**GPX4 – Phospholipid hydroperoxide glutathione peroxidase in Sus scrofa [P36968]**

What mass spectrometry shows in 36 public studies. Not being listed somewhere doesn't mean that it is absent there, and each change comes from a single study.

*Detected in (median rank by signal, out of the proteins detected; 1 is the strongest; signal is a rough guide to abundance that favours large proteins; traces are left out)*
  sperm [no. 13 of 1700 (1 study)]
  pancreas [no. 530 of 6500 (2 studies, 490 to 580)]
  caudate nucleus [no. 580 of 5100 (1 study)]
  retina [no. 210 of 650 (1 study)]
  monocyte-derived macrophages [no. 110 of 170 (1 study)]
  sperm [no. 350 of 1500 (2 studies, 19 to 690)]
  monocyte-derived macrophages (Sus scrofa with Suid alphaherpesvirus 1) [no. 140 of 200 (1 study)]
  skeletal muscle [no. 540 of 3000 (1 study)]
  monocyte-derived macrophages (Sus scrofa with African swine fever virus) [no. 180 of 270 (1 study)]
  liver [no. 810 of 5600 (1 study)]
  kidney [no. 630 of 3300 (1 study)]
  cerebral cortex [no. 990 of 4600 (1 study)]
  heart left ventricle [no. 760 of 2400 (2 studies, 580 to 930)]
  adenohypophysis [no. 820 of 2600 (1 study)]
  heart [no. 680 of 1700 (3 studies, 610 to 730)]
  pancreatic ductal organoids [no. 1500 of 8300 (1 study)]
  lung [no. 1200 of 4600 (1 study)]
  heart [no. 700 of 1400 (1 study)]
  pituitary gland [no. 1500 of 6400 (1 study)]
  fermented sausage (Sus scrofa with Lactococcus lactis) [no. 870 of 1900 (1 study)]
  left ventricle [no. 1500 of 5000 (1 study)]
  endometrium [no. 1500 of 5100 (1 study)]
  liver [no. 870 of 1500 (1 study)]
  artery [no. 1000 of 2100 (1 study)]
  lung [no. 1500 of 4200 (2 studies)]
  right ventricle [no. 1600 of 5000 (1 study)]
  breast [no. 1300 of 2200 (1 study)]
  proximal colon [no. 1800 of 3500 (1 study)]
  left atrium [no. 2200 of 5200 (1 study)]
  longissimus dorsi muscle [no. 2200 of 5100 (1 study)]
  distal colon [no. 1800 of 3200 (1 study)]
  lung lower lobe [no. 1900 of 3200 (1 study)]
  right atrium [no. 2600 of 5200 (1 study)]
  cecum [no. 2200 of 3500 (1 study)]
  lung upper lobe [no. 2000 of 2900 (1 study)]
  duodenum [no. 2300 of 3500 (1 study)]
  granulosa cells [no. 2800 of 4300 (1 study)]
  anterior pituitary cells [no. 4000 of 6400 (1 study)]

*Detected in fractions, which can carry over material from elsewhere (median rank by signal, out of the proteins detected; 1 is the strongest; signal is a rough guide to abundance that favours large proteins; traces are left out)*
  seminal plasma, extracellular vesicles [no. 310 of 1700 (2 studies, 220 to 400)]
  gastric parietal cells, tubulovesicles [no. 410 of 2400 (1 study)]
  gastric parietal cells, stimulation-associated vesicles [no. 530 of 2400 (1 study)]

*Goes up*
  longissimus dorsi muscle of large-body Lijiang pigs | 6 months vs 0 months old, large-body Lijiang pigs | 3.3x (n=3)
  longissimus dorsi muscle of small-body Lijiang pigs | 6 months vs 0 months old, small-body Lijiang pigs | 4.2x (n=3)
  satellite cells isolated from skeletal muscle of 3-day-old pigs and expanded in culture | differentiated vs proliferating, DMD | 1.9x (n=4)

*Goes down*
  skeletal muscle (tibialis cranialis) of 3.5-month-old pigs | Duchenne muscular dystrophy model (DMD exon 52 deletion) vs wild type | 1.6x (n=3)